Title: NCU03886 PH domain-containing protein in Neurospora crassa

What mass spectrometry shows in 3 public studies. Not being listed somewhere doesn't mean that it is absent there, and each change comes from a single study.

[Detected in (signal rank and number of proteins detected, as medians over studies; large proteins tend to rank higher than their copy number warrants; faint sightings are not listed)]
- conidia: #440 of 3600 (1 study)
- cultured cells: #740 of 3200 (2 studies, 620 to 870)
- mycelium: #830 of 3600 (1 study)